Arabidopsis thaliana At1g11240 Ribosomal RNA-processing protein

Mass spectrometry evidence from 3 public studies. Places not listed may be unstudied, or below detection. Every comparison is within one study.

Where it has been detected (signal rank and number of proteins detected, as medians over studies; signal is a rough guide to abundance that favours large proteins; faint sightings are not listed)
* whole plant [rank 4900 of 10000 (1 study)]

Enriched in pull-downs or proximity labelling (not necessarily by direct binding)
* SPL-GFP anti-GFP pull-down vs input [anti-GFP pull-downs from nuclear extracts of induced inflorescences of Arabidopsis thaliana pSPL:SPL-GFP pAP1:AP1-GR ap1 cal plants at 9 days after induction vs nuclear extracts of induced inflorescences of Arabidopsis thaliana pSPL:SPL-GFP pAP1:AP1-GR ap1 cal plants at 9 days after induction]: 6.4-fold (n=4)
* TurboID-ROP6 pull-down vs TurboID-YFP alone, both IAA-treated [streptavidin pull-downs from 7-day-old Arabidopsis thaliana seedlings expressing TurboID-Venus-ROP6 vs streptavidin pull-downs from 7-day-old Arabidopsis thaliana seedlings expressing TurboID-YFP]: quantified only in ROP6 IAA (n=3)